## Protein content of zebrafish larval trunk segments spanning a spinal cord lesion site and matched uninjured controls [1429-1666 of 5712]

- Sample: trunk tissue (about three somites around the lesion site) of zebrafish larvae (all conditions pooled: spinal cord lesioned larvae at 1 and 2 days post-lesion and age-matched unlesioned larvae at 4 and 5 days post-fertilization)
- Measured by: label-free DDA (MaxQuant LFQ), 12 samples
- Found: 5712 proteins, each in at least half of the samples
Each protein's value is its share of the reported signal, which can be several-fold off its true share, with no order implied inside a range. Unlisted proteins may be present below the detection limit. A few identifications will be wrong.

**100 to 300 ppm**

| gene | accession | description |
| --- | --- | --- |
| aars | Q1LVL2 | Alanyl-tRNA synthetase |
| add1 | A1A5X4 | adducin 1 (Alpha) |
| ak2 | A0A0F6PK88 | Adenylate kinase 2, mitochondrial |
| arhgap12a | F6P057 | Rho GTPase-activating protein 12a |
| atp2a2b | A0A0R4IQS8 | Calcium-transporting ATPase |
| auh | F1RDX1 | AU RNA-binding protein/enoyl-CoA hydratase |
| cab39l | Q5U373 | Calcium-binding protein 39-like |
| cbx5 | A1L223 | Chromobox homolog 5 (HP1 alpha homolog, Drosophila) |
| cnksr1 | Q6P0K1 | Connector enhancer of kinase suppressor of Ras 1 |
| cope | F1R7S1 | Coatomer subunit epsilon |
| fhod1 | A0A1D5NSW9 | Formin homology 2 domain-containing 1 |
| get3 | Q6IQE5 | ATPase GET3 |
| golga3 | A2CEB4 | Golgin A3 |
| gpd1c | Q7T3H5 | Glycerol-3-phosphate dehydrogenase |
| gstk1 | Q6DGU9 | Glutathione S-transferase kappa |
| h6pd | E7FGT2 | Hexose-6-phosphate dehydrogenase (glucose 1-dehydrogenase) |
| hexb | A2BHD8 | Beta-hexosaminidase |
| itgb6 | F1QGX0 | Integrin beta |
| magi1b | F1QZB9 | Membrane-associated guanylate kinase, WW and PDZ domain-containing 1b |
| naa10 | Q7T3B8 | ARD1 homolog a, N-acetyltransferase |
| ndrg4 | A6XCT1 | NDRG family member 4 |
| ndufa2 | Q4VBI5 | NADH dehydrogenase [ubiquinone] 1 alpha subcomplex subunit 2 |
| npm1b | A0A2R8PZA4 | Nucleophosmin 1b |
| opa1 | Q5U3A7 | Dynamin-like GTPase OPA1, mitochondrial |
| palm1b | B0V0Y4 | Paralemmin 1b |
| pdcd10b | Q6NWL1 | Programmed cell death protein 10-B |
| pde12 | F1RBC5 | Phosphodiesterase 12 |
| pgd | F1Q883 | 6-phosphogluconate dehydrogenase, decarboxylating |
| phgdh | F1QEY8 | D-3-phosphoglycerate dehydrogenase |
| pitrm1 | Q7ZVZ6 | Presequence protease, mitochondrial |
| prpf39 | Q1JPZ7 | Pre-mRNA-processing factor 39 |
| prps1a | Q7ZW39 | Phosphoribosyl pyrophosphate synthetase 1A |
| psmd8 | Q6IQH4 | Proteasome 26S subunit, non-ATPase 8 |
| ptprsa | F1QJW2 | Protein tyrosine phosphatase receptor type Sa |
| rhoad | Q6DHE8 | Rho-related GTP-binding protein RhoA-D |
| si:ch211-199i15.5 | A0A0R4ITI9 | Si:ch211-199i15.5 |
| si:dkey-261m9.12 | E7F5A4 | Si:dkey-261m9.12 |
| si:dkeyp-84f3.7 | X1WH58 | Zinc finger protein 1035 |
| sparc | Q6PVV8 |  |
| tardbp | Q802C7 | TAR DNA-binding protein |
| tpra | A0A0R4IYL8 | Translocated promoter region a, nuclear basket protein |
| tuba2 | Q6P972 | Tubulin alpha chain |
| vapal | A8WGM1 | VAMP (vesicle-associated membrane protein)-associated protein A,-like |
| xrcc6 | F1QZ60 | X-ray repair-complementing defective repair in Chinese hamster cells 6 |
| zgc:55461 | Q6IQJ2 | Tubulin beta chain |

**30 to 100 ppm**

| gene | accession | protein name |
| --- | --- | --- |
| abhd10b | E7F9Y7 | Transgelin 3b |
| acsf2 | Q0P4F7 | Medium-chain acyl-CoA ligase ACSF2, mitochondrial |
| adssl | F1Q9U6 | Adenylosuccinate synthetase |
| afg3l2 | A9JRG9 | AFG3-like AAA ATPase 2 |
| aimp2 | F1R182 | Aminoacyl tRNA synthetase complex-interacting multifunctional protein 2 |
| akr1b1 | Q5TYY5 | Aldo-keto reductase family 1, member B1 (aldose reductase), tandem duplicate 1 |
| alcamb | F1QE54 | Activated leukocyte cell adhesion molecule b |
| anxa3a | A0A0R4ISB3 | Annexin |
| api5 | R4GDP5 | Apoptosis inhibitor 5 |
| arfgap2 | F1RB32 | ADP-ribosylation factor GTPase-activating protein 2 |
| arpc1a | Q7ZUQ0 | Actin-related protein 2/3 complex subunit |
| atox1 | E7FEZ9 | Antioxidant 1 copper chaperone |
| atp1a1b | B0R068 | Sodium/potassium-transporting ATPase subunit alpha |
| atp1a3a | Q6P271 | Sodium/potassium-transporting ATPase subunit alpha |
| bag3 | F1Q9J0 | BCL2-associated athanogene 3 |
| birc2 | A0A2R8QDZ3 | Baculoviral IAP repeat-containing 2 |
| bzw1a | Q6PD83 | eIF5-mimic protein 2-A |
| c3a.1 | B8JKW4 | Complement component c3a, duplicate 1 |
| cad | U3JAV8 | Carbamoyl-phosphate synthetase 2, aspartate transcarbamylase, and dihydroorotase |
| carhsp1 | Q6PHF1 | Calcium-regulated heat-stable protein 1 |
| carm1 | Q6DC04 | Histone-arginine methyltransferase CARM1 |
| cbx1a | F1QM86 | Cbx1a protein |
| cd99l2 | Q6DBW9 | CD99 antigen-like protein 2 |
| cdh2 | Q90275 | Cadherin-2 |
| cdk1 | Q7T3L7 | Cell division control protein 2 |
| celf1 | Q9IBD0 | CUGBP Elav-like family member 1 |
| cfl2 | Q6NZW3 | Cofilin 2 (Muscle) |
| clgn | Q08BY9 | Calmegin |
| clpp | Q5PNM4 | ATP-dependent Clp protease proteolytic subunit |
| cltcb | E9QBV1 | Clathrin heavy chain |
| cluh | A0JMD0 | Clustered mitochondria protein homolog |
| col14a1a | F1R9Y1 | Collagen, type XIV, alpha 1a |
| col14a1b | A0A0R4IP59 | Collagen, type XIV, alpha 1b |
| col28a1c | C0H5W1 | Collagen type XXVIII alpha 1 a |
| comp | A0A0G2KDJ5 | Cartilage oligomeric matrix protein |
| cox17 | Q66I53 | COX17 cytochrome c oxidase assembly homolog (S. cerevisiae) |
| cp | Q6P3G1 | Ceruloplasmin |
| ctsa | A0A0R4ILY1 | Carboxypeptidase |
| ctsla | A5WVL6 | Cathepsin La |
| cyb5r3 | Q6NYE6 | NADH-cytochrome b5 reductase |
| ddx1 | F1R2L8 | DEAD (Asp-Glu-Ala-Asp) box helicase 1 |
| ddx21 | A0A2R9YJN8 | DEAD (Asp-Glu-Ala-Asp) box helicase 21 |
| dhrs13l1 | Q6P001 | Dehydrogenase/reductase (SDR family) member 13-like 1 |
| DKEY-238C7.11 | Q6P5M5 | Novel protein similar to vertebrate ADP-ribosylation factor 4 (ARF4) (Zgc:77650) |
| dnah1 | A0A0R4IHI4 | Dynein, axonemal, heavy chain 1 |
| dnajc1 | B0UXV7 | DnaJ (Hsp40) homolog, subfamily C, member 1 |
| dnajc8 | Q1ED27 | DnaJ (Hsp40) homolog, subfamily C, member 8 |
| dnm2a | Q4V8Z7 | Dynamin 2 |
| dnpep | Q803B5 | Aspartyl aminopeptidase |
| dock1 | A0A0R4IUA6 | Dedicator of cytokinesis 1 |
| dspa | A0A8M2BID5 | Desmoplakin-A |
| E7FDL8 | E7FDL8 | J domain-containing protein |
| ehd2b | Q6P3J7 | EH-domain containing 2 |
| ehhadh | Q6NYL3 | Peroxisomal bifunctional enzyme |
| eif2s2 | F1Q8P7 | Eukaryotic translation initiation factor 2, subunit 2 beta |
| eif4g2b | A0A0R4IBA9 | Eukaryotic translation initiation factor 4, gamma 2b |
| eml1 | E7EXY5 | EMAP-like 1 |
| ergic3 | Q803I2 | Endoplasmic reticulum-Golgi intermediate compartment protein 3 |
| fam136a | Q6PBU0 | Protein FAM136A |
| fbp1b | Q7T337 | Fructose-1,6-bisphosphatase 1b |
| fbp2 | A5WVL5 | Fructose-1,6-bisphosphatase 2 |
| fga | B8A5L6 | Fibrinogen alpha chain |
| fgg | Q7ZVG7 | Fgg protein |
| g3bp2 | A1L1U3 | GTPase-activating protein (SH3 domain)-binding protein 2 |
| gcdha | Q6P3I8 | Glutaryl-CoA dehydrogenase b |
| gdi1 | A2AR68 | Rab GDP dissociation inhibitor |
| gfpt2 | F1QKU5 | Glutamine-fructose-6-phosphate transaminase 2 |
| gkap1 | Q6NWC9 | G kinase-anchoring protein 1 |
| glo1 | Q6P696 | Lactoylglutathione lyase |
| glt8d1 | Q5U3H3 | Glycosyltransferase 8 domain-containing protein 1 |
| gnsb | A0A0R4IMG2 | N-acetylglucosamine-6-sulfatase |
| golga4 | E7FEK9 | Golgin A4 |
| gpa33a | A0A0R4IIH3 | Glycoprotein A33 (transmembrane), paralog a |
| gpd1l | Q5XIZ6 | Glycerol-3-phosphate dehydrogenase 1-like protein |
| gstt1a | E7EZ94 | Glutathione S-transferase theta 1a |
| hars | E9QI36 | Histidine--tRNA ligase |
| hbbe3 | Q5BLF6 | Hemoglobin beta embryonic-3 |
| hddc3 | Q568P1 | Guanosine-3',5'-bis(diphosphate) 3'-pyrophosphohydrolase MESH1 |
| hint1 | Q642J0 | Histidine triad nucleotide-binding protein 1 |
| hmgb3b | F1Q895 | High mobility group box 3b |
| hprt1 | Q7ZV49 | Hypoxanthine phosphoribosyltransferase |
| hsp70.3 | Q6PH56 | Heat shock cognate 70-kd protein, tandem duplicate 3 |
| hug | Q9PTK4 | ELAV-like protein |
| ide | A0A0R4IL71 | Insulin-degrading enzyme |
| ilk | Q6PHD6 | Integrin-linked kinase |
| im:7148473 | Q08BX9 | Uncharacterized protein LOC767645 |
| ipo7 | Q6NYN3 | Importin 7 |
| isoc2 | A0JME6 | Isochorismatase domain-containing protein 2 |
| itga2.2 | F1QC06 | Integrin, alpha 2 (CD49B, alpha 2 subunit of VLA-2 receptor), tandem duplicate 2 |
| jph2 | A4QNV2 | Junctophilin |
| kif5ba | F1R5M2 | Kinesin-like protein |
| klhl40b | E9QJ30 | Kelch-like protein 40b |
| lgals2b | F8W2U6 | Galectin |
| lig3 | F1QJL4 | DNA ligase |
| lmf2b | F1Q4Q4 | Lipase maturation factor |
| LOC100536443 | F1QRR5 | Glycine cleavage system H protein |
| lypla2 | Q6PBW8 | Lysophospholipase 2 |
| manf | F1QDQ5 | Mesencephalic astrocyte-derived neurotrophic factor |
| mapre1a | B0S585 | Microtubule-associated protein, RP/EB family, member 1a |
| marcksb | F6NXD5 | Myristoylated alanine-rich protein kinase C substrate b |
| mesd | A1L243 | LRP chaperone MESD |
| mmp14b | B0R0I1 | Matrix metallopeptidase 14b (membrane-inserted) |
| mmp2 | Q6DG10 | Matrix metallopeptidase 2 |
| mreg | Q6GQM0 | Melanoregulin |
| mtfp1 | Q6PCS6 | Mitochondrial fission process protein 1 |
| myl9b | Q6NVA6 | Myosin, light chain 9b, regulatory |
| naa15a | F1QE25 | N-alpha-acetyltransferase 15, NatA auxiliary subunit a |
| naa15b | A0A0R4I9S5 | N-alpha-acetyltransferase 15, NatA auxiliary subunit b |
| nap1l4b | F1QRV6 | Nucleosome assembly protein 1-like 4b |
| ndufa1 | F1QQ42 | NADH:ubiquinone oxidoreductase subunit A1 |
| nefma | F1QCR7 | Neurofilament, medium polypeptide a |
| nenf | F1R378 | Neudesin neurotrophic factor |
| nmt1a | F1QY00 | Glycylpeptide N-tetradecanoyltransferase |
| npc2 | Q9DGJ3 | NPC intracellular cholesterol transporter 2 |
| npsn | Q05AP0 | Metalloendopeptidase |
| nqo1 | Q6P0H2 | NAD(P)H dehydrogenase, quinone 1 |
| nt5c1bb | F1QI68 | 5-nucleotidase, cytosolic IB b |
| nucb2b | Q6NX06 | Nucb2b protein |
| nutf2l | Q6DC81 | Nuclear transport factor 2 |
| oxsr1a | A5PLJ7 | Oxidative stress-responsive kinase 1a |
| park7 | Q5XJ36 | Parkinson disease protein 7 homolog |
| pbxip1b | E7F6R0 | Pre-B-cell leukemia homeobox-interacting protein 1b |
| pcbd1 | Q6PBI6 | 6-pyruvoyl-tetrahydropterin synthase/dimerization cofactor of hepatocyte nuclear factor 1 alpha (TCF1) |
| pdap1a | Q7SZD2 | Pdgfa-associated protein 1a |
| pdcd6ip | B8JLR1 | Programmed cell death 6-interacting protein |
| pepd | A0A0G2KZA4 | Peptidase D |
| pfkmb | A0A2R8Q476 | ATP-dependent 6-phosphofructokinase |
| phb2b | F1R9C6 | Prohibitin |
| phldb2b | E7F243 | Pleckstrin homology-like domain, family B, member 2b |
| pin1 | A0A0G2KNY9 | Peptidyl-prolyl cis-trans isomerase |
| pitpnaa | Q803U3 | Phosphatidylinositol transfer protein, alpha |
| pl10 | F1RCB2 | DEAD-box helicase 3 X-linked b |
| plxna2 | A0A2R8QPJ6 | Plexin A2 |
| ppm1g | F1QJE5 | Protein phosphatase, Mg2+/Mn2+-dependent, 1G |
| ppp1r2 | Q6P0J0 | Protein phosphatase 1, regulatory (inhibitor) subunit 2 |
| proza | F1Q5S2 | Protein Z, vitamin K-dependent plasma glycoprotein a |
| psmb2 | Q6DHI9 | Proteasome subunit beta |
| psmd11a | F6P3G4 | 26S proteasome non-ATPase regulatory subunit 11A |
| pum3 | X1WGX5 | Pumilio homolog 3 |
| pygmb | E7EXT3 | Alpha-1,4 glucan phosphorylase |
| qars | B0UYD6 | Glutaminyl-tRNA synthetase |
| qdpra | A7YT77 | Qdpra protein |
| qkia | Q6P0D0 | Protein quaking-A |
| rab11fip4a | Q3LGD4 | Rab11 family-interacting protein 4A |
| rab14 | Q7ZVX4 | RAB14, member RAS oncogene family |
| rac2 | Q6IQN5 | Rac family small GTPase 2 |
| rad23ab | Q1L8N2 | UV excision repair protein RAD23 |
| rnps1 | Q6PG31 | RNA-binding protein with serine-rich domain 1 |
| rprd1b | Q7ZUK9 | Regulation of nuclear pre-mRNA domain-containing 1B |
| rtraf | Q7ZUH1 | RNA transcription, translation and transport factor protein |
| ryr2a | A0A0G2KQB9 | Uncharacterized protein |
| sdf4 | Q7ZUC2 | 45 kDa calcium-binding protein |
| sec63 | F1QGI2 | SEC63 homolog, protein translocation regulator |
| sept2 | F1QQN9 | Septin 2 |
| sept7a | A0A286YA64 | Septin 7a |
| serpina10a | Q5RIH8 | Serpin peptidase inhibitor, clade A (alpha-1 antiproteinase, antitrypsin), member 10a |
| serpinb1 | Q6DG30 | Serpin peptidase inhibitor, clade B (Ovalbumin), member 1 |
| serpinb1l3 | Q7T309 | Serpin peptidase inhibitor, clade B (ovalbumin), member 1,-like 3 |
| serpine1 | F1QRB8 | Plasminogen activator inhibitor 1 |
| sf3b1 | F1QQZ1 | Splicing factor 3b, subunit 1 |
| sgcd | A0A0R4IBS6 | Sarcoglycan delta |
| sh3gl1b | Q7ZVA3 | SH3-domain GRB2-like 1b |
| si:ch211-222l21.1 | E7F290 | Prothymosin alpha |
| si:ch211-51c14.1 | F1R2D9 | Protein kinase C and casein kinase substrate in neurons protein 3 |
| si:dkey-125i10.3 | F8W2V3 | Si:dkey-125i10.3 |
| si:dkey-222f2.1 | F1RDG4 | Si:dkey-222f2.1 |
| si:dkey-222f8.3 | B3DK73 | Si:dkey-222f8.3 |
| si:rp71-84d9.1 | X1WEA6 | Si:rp71-84d9.1 |
| smyd2b | Q5RGL7 | N-lysine methyltransferase SMYD2-B |
| sncb | Q7SX92 | Beta-synuclein |
| snrnp70 | Q6DRE8 | Small nuclear ribonucleoprotein 70 (U1) |
| srsf7a | A2BHB2 | Serine and arginine-rich-splicing factor 7a |
| stmn1a | Q1RLQ1 | Stathmin |
| strap | Q7ZW92 | Serine/threonine kinase receptor-associated protein |
| tex10 | Q803M3 | Testis-expressed protein 10 homolog |
| thbs4b | Q8JGW0 | Thrombospondin-4-B |
| tia1l | Q6TGT2 | Cytotoxic granule-associated RNA-binding protein 1,-like |
| tomm7 | Q0P4E8 | Translocase of outer mitochondrial membrane 7 homolog (yeast) |
| tpi1a | Q1MTI4 | Triosephosphate isomerase A |
| trdn | E7F0C1 | Triadin |
| tuba1c | B8A518 | Tubulin alpha chain |
| txlnba | Q5RIN3 | Taxilin beta a |
| ubap2l | Q1L8T3 | Ubiquitin-associated protein 2-like |
| urod | Q9PTS2 | Uroporphyrinogen decarboxylase |
| usp14 | F1R4B7 | Ubiquitin carboxyl-terminal hydrolase |
| vsnl1a | Q5TZ35 | Visinin-like 1b |
| vtg2 | Q1MTC4 | Vitellogenin 2 |
| vwa2 | U3JA51 | Uncharacterized protein |
| zgc:56095 | F1QS22 | Ferritin |
| zgc:86896 | A9JRP8 | Actin-related protein 2/3 complex subunit |
| zgc:91999 | A0A0R4IUF6 |  |
| zgc:92480 | Q6DFZ8 | Calpain 2, (m/II) large subunit,-like |
| zmp:0000000760 | E7EXE7 | Collagen alpha-1(IX) chain |